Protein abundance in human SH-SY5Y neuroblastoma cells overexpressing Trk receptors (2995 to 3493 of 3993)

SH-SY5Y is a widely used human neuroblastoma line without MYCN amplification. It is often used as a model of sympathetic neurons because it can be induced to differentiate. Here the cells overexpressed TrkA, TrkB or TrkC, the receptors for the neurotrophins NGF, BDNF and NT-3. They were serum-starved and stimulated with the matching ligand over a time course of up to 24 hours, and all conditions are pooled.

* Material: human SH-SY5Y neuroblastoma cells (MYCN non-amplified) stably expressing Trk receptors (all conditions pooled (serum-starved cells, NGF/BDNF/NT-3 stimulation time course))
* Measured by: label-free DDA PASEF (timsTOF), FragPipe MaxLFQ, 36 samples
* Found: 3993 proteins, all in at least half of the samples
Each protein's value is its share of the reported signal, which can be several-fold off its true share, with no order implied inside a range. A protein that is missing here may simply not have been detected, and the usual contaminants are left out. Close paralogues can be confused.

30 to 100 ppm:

* AAK1
* ABCF3
* ABHD12
* ABT1
* ACADSB
* ACSF2
* ACTG1
* ADGRL1
* ADISSP
* AGAP3
* AHCTF1
* AIRIM
* AKAP9
* AKT2
* ALDH1B1
* ALDH4A1
* ALG1
* ALKBH5
* AP2S1
* APP
* APPL2
* ARAP3
* ARF5
* ARFIP2
* ARHGAP36
* ARK2N
* ARMT1
* ARRB1
* AS3MT
* ASAP2
* ASMTL
* ASPSCR1
* ASRGL1
* ATAD3B
* ATF2
* ATP1A3
* ATP6V1H
* ATP7A
* B3GAT3
* BABAM2
* BAG4
* BAX
* BCL2L13
* BCOR
* BCS1L
* BIRC6
* BPTF
* BRD7
* BRF1
* BRI3BP
* BRMS1
* C17orf75
* C1orf52
* C8orf33
* CAAP1
* CAB39
* CAMK4
* CAMSAP2
* CASC3
* CASP7
* CASTOR2
* CBFA2T2
* CBFB
* CBL
* CCDC43
* CCDC88C
* CCM2
* CCNY
* CCZ1B
* CDC16
* CDC27
* CDC73
* CDK12
* CDK13
* CDKN1C
* CENPA
* CEP43
* CERS6
* CHAF1B
* CIAO2B
* CKAP2
* CMSS1
* CNOT10
* CNOT4
* CNPY4
* COG6
* COG7
* COPS7B
* COPS8
* CRACD
* CRIPT
* CRYZL1
* CSNK1A1
* CTDSPL2
* CTPS2
* CTTNBP2NL
* CWC27
* CYBC1
* CYFIP2
* DAP
* DCAF13
* DCLK1
* DCUN1D5
* DDA1
* DDI2
* DDX10
* DDX51
* DDX54
* DECR1
* DERL1
* DHCR24
* DHRS4
* DHX16
* DHX40
* DNAAF10
* DNAJC12
* DNAJC2
* DNMT3A
* DNPEP
* DPP7
* DRG2
* DVL2
* EAPP
* EED
* EEF1E1
* EEFSEC
* EFNB2
* EFNB3
* EGLN1
* EIF1AD
* EIF2D
* ELMO1
* ELOA
* ELP1
* EMC7
* EML1
* EP300
* EPB41L3
* EPB41L5
* EPHX2
* EPN2
* EPS15
* ERCC6L
* ERI3
* ERLEC1
* ESYT2
* EXOC7
* EXOSC8
* EZH2
* FAH
* FAM114A1
* FAM193A
* FAM20B
* FAM50A
* FBXO30
* FLII
* FLYWCH2
* FNBP4
* FNTB
* FTSJ1
* GABARAP
* GAK
* GALM
* GBA1
* GBE1
* GEMIN6
* GEMIN7
* GFUS
* GIPC1
* GLA
* GLDC
* GMPPA
* GMPPB
* GNAQ
* GNG12
* GPALPP1
* GPATCH4
* GPHN
* GPN1
* GPT2
* GPX7
* GSDME
* GSTT2
* GTF2E2
* GTPBP1
* GTPBP10
* GYS1
* H2AC21
* H6PD
* HABP4
* HDDC2
* HEBP1
* HECTD4
* HELLS
* HID1
* HM13
* HMBS
* HNRNPA1L2
* HOMER3
* HOOK3
* HPF1
* HS1BP3
* HSF1
* HSP90AA5P
* HSPA2
* HSPA4L
* HTT
* IFIT5
* INSM2
* INSR
* INTS12
* INTS13
* INTS14
* INTS4
* INTS7
* IQGAP3
* IRS2
* ITPK1
* IVD
* KAT7
* KBTBD4
* KCTD15
* KDSR
* KIAA1549
* KIF1A
* KIF1B
* KIF3B
* KIN
* KLC4
* KLHDC4
* KMT2B
* KNTC1
* KRI1
* LACTB
* LAMP1
* LDAH
* LGALS3
* LGMN
* LIG1
* LRPAP1
* LRRC57
* LTV1
* LUZP1
* LYN
* LYRM7
* LZTS1
* MAGEA3
* MAP1S
* MARCHF5
* MARK3
* MAZ
* MBLAC2
* MBNL1
* MCC
* MCMBP
* MED22
* MED29
* MFN1
* MGMT
* MLLT1
* MOB4
* MRPL1
* MRPL28
* MRPL30
* MRPS14
* MRPS2
* MRRF
* MT-CO3
* MTCL3
* MTG1
* MTMR2
* MTR
* MYO5A
* NAB2
* NAPG
* NARS2
* NCAPG2
* NCAPH2
* NCOR2
* NDC80
* NDUFAF2
* NDUFS7
* NDUFV3
* NECAP1
* NELFA
* NELFE
* NEU1
* NFIA
* NFIC
* NFS1
* NIF3L1
* NOL8
* NRBP1
* NRDC
* NSRP1
* NTRK3
* NUFIP2
* NUP42
* NUP54
* ORC3
* OSBPL11
* OSGEP
* P3H1
* PACSIN3
* PAF1
* PAK4
* PANX1
* PATZ1
* PCDH7
* PCIF1
* PDE12
* PDE5A
* PDIA5
* PDXK
* PEX3
* PHC1
* PIK3C2A
* PIK3R4
* PIP5K1A
* PLBD2
* PMS2
* PNPLA6
* POLA1
* POLD2
* POLR1A
* POLR2C
* POLR2D
* POLR2G
* POLR3D
* POLRMT
* POM121C
* POTEF
* PPIE
* PPIF
* PPM1B
* PPP1R13B
* PPP1R18
* PPP1R2
* PPP1R7
* PPP2R1B
* PPP4R3A
* PRKACB
* PRKD2
* PRPF38B
* PRPF39
* PRRC2B
* PTBP3
* PTCD3
* PTDSS1
* PTGFRN
* PTPA
* PUS1
* QSER1
* QSOX2
* QTRT2
* RAB3C
* RAB5B
* RAB9A
* RABGGTA
* RABGGTB
* RABL2A
* RALBP1
* RALGAPB
* RBBP5
* RBBP6
* RBM26
* RBM27
* RBM33
* RCC1L
* RCOR3
* RHBDD2
* RHOC
* RIOK1
* RNASEH2C
* RNASET2
* RNGTT
* RPF1
* RPL7L1
* RRP7A
* RSRC2
* RTF2
* RYBP
* SAAL1
* SAFB2
* SBF1
* SCAF11
* SCAF8
* SCAMP2
* SCD
* SDHAF3
* SEL1L
* SELENOF
* SENP1
* SETD3
* SF3B4
* SIRT1
* SLC1A4
* SLC25A20
* SLC27A4
* SLC39A10
* SLC39A6
* SLC6A2
* SMAD2
* SMC6
* SMYD2
* SNF8
* SNX27
* SORT1
* SP3
* SPART
* SPNS1
* SPRYD7
* SRBD1
* SRR
* SRSF5
* SSBP2
* STAT3
* STAU2
* STIM1
* STK38
* SUDS3
* SURF6
* SYNM
* SYNPO
* SYNRG
* TACC3
* TAF4
* TASOR
* TBC1D10B
* TELO2
* TFB1M
* TGOLN2
* THOC6
* TIMM10B
* TLK2
* TMED9
* TMEM106B
* TMEM109
* TMEM126A
* TMEM209
* TMEM30A
* TMT1A
* TMTC3
* TMX4
* TOR1B
* TRAF2
* TRAFD1
* TRAPPC12
* TRAPPC8
* TRIM33
* TRIP10
* TRIP11
* TSC2
* TTC28
* TTC4
* TTI1
* TTI2
* TUT1
* TUT7
* UACA
* UAP1
* UBE2L6
* UGGT2
* UHRF1
* UNC119B
* UNK
* USP16
* USP19
* USP24
* USP47
* UTP3
* VEZF1
* VIRMA
* VPS11
* VPS16
* VPS33A
* WASF1
* WASH6P
* WASHC4
* WBP2
* WDR4
* WDR45
* WDR55
* WDR6
* WDR75
* WFS1
* WRNIP1
* XPO4
* YARS2
* ZC3HC1
* ZFAND6
* ZMYM3
* ZNF185
* ZNF280C
* ZNF460
* ZNF566
* ZNF609
* ZNF644
* ZNF687